**Human HEK293T lysate proteins captured by biotinylated poly(I:C) on streptavidin beads**

Poly(I:C) is a synthetic duplex of polyinosinic and polycytidylic acid strands that mimics viral double-stranded RNA and triggers innate immune sensors. Biotin-labelled poly(I:C) was bound to streptavidin beads and incubated with HEK293T cell lysate. The proteins retained were compared with those from control streptavidin beads.

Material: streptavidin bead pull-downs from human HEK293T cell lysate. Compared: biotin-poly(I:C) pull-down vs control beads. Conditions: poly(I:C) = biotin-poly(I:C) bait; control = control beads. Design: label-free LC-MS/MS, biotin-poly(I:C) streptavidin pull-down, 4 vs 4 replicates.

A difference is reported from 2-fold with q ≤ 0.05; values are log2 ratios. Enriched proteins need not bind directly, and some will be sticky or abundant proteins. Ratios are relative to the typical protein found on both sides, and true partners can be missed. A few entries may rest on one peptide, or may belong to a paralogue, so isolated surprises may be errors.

Of 2331 proteins tested, 15 were enriched.

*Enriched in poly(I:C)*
- PURB – Transcriptional regulator protein Pur-beta [Q96QR8] | +5.5, 4/4 agree
- ZNF346 – Zinc finger protein 346 [Q9UL40] | +5.5, 4/4 agree
- STAU2 – Double-stranded RNA-binding protein Staufen homolog 2 [Q9NUL3] | +4.6, 4/4 agree
- CCAR2 – Cell cycle and apoptosis regulator protein 2 [Q8N163] | +4.5, 4/4 agree
- PCBP2 – Poly(rC)-binding protein 2 [Q15366] | +2.6, 4/4 agree
- ADAR – Double-stranded RNA-specific adenosine deaminase [P55265] | +2.6, 4/4 agree
- PRKRA – Interferon-inducible double-stranded RNA-dependent protein kinase activator A [O75569] | +2.6, 4/4 agree
- PURA – Transcriptional activator protein Pur-alpha [Q00577] | +2.5, 4/4 agree
- STAU1 – Double-stranded RNA-binding protein Staufen homolog 1 [O95793] | +2.3, 4/4 agree
- SYNCRIP – Heterogeneous nuclear ribonucleoprotein Q [O60506] | +1.7, 4/4 agree
- HNRNPK – Heterogeneous nuclear ribonucleoprotein K [P61978] | +1.3, 4/4 agree
- DHX36 – ATP-dependent DNA/RNA helicase DHX36 [Q9H2U1] | +1.2, 4/4 agree

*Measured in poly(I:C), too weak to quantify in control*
- EIF2AK2 – Interferon-induced, double-stranded RNA-activated protein kinase [P19525] | 4/4 replicates
- KIF1B – Kinesin-like protein KIF1B [O60333] | 4/4 replicates
- CNBP – CCHC-type zinc finger nucleic acid binding protein [P62633] | 4/4 replicates

Several known dsRNA-binding proteins are enriched on poly(I:C), including ADAR, PRKRA, STAU1 and STAU2. PKR (EIF2AK2) was detected only on the poly(I:C) beads. Pur-beta and ZNF346 are the strongest binders, and Pur-alpha is also enriched. The poly(C)-binding proteins PCBP2 and HNRNPK may be recognising the cytidine strand or its unpaired ends rather than the duplex itself.